**Prothrombin (F2) in Sus scrofa**

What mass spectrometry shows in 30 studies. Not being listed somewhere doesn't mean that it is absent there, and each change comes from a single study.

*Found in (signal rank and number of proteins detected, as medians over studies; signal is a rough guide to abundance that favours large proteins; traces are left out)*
blood plasma: no. 51 of 1000 (1 study)
cerebrospinal fluid: no. 49 of 740 (1 study)
breast: no. 180 of 2200 (1 study)
blood serum: no. 69 of 320 (1 study)
lung: no. 350 of 4600 (1 study)
maxillary alveolar bone: no. 110 of 430 (1 study)
right atrium: no. 470 of 5200 (1 study)
lung upper lobe: no. 380 of 2900 (1 study)
fermented sausage (Sus scrofa with Lactococcus lactis): no. 320 of 1900 (1 study)
left ventricle: no. 630 of 5000 (1 study)
lung: no. 580 of 4200 (2 studies, 490 to 670)
right ventricle: no. 640 of 5000 (1 study)
left atrium: no. 690 of 5200 (1 study)
lung lower lobe: no. 550 of 3200 (1 study)
granulosa cells: no. 690 of 4300 (1 study)
vocal fold: no. 430 of 1600 (1 study)
mandibular alveolar bone: no. 240 of 400 (1 study)
longissimus dorsi muscle: no. 900 of 5100 (1 study)
liver: no. 830 of 3700 (2 studies, 750 to 910)
skeletal muscle: no. 660 of 2100 (3 studies, 650 to 1500)
artery: no. 680 of 2100 (1 study)
oocytes: no. 640 of 1700 (1 study)
small intestine submucosa: no. 580 of 1300 (1 study)
heart left ventricle: no. 1000 of 3500 (1 study)
skeletal muscle (thigh): no. 740 of 1700 (1 study)
adenohypophysis: no. 960 of 2600 (1 study)
pancreas: no. 1500 of 6500 (2 studies, 1300 to 1800)
heart: no. 950 of 2000 (2 studies, 720 to 1200)
skeletal muscle (upper arm): no. 890 of 1600 (1 study)
liver: no. 880 of 1500 (1 study)
heart: no. 930 of 1400 (1 study)
duodenum: no. 1900 of 3500 (1 study)

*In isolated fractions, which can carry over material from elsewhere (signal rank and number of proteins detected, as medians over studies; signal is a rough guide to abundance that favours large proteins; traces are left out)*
blood plasma, depleted of abundant proteins: no. 49 of 1100 (1 study)
blood serum, depleted of abundant proteins: no. 35 of 390 (1 study)
seminal plasma, extracellular vesicles: no. 100 of 1200 (1 study)

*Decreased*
blood plasma of female Yorkshire pigs depleted of abundant proteins, 36 h into the experiment; abdominal sepsis with early APRV vs sham laparotomy: 1.7× (n=4)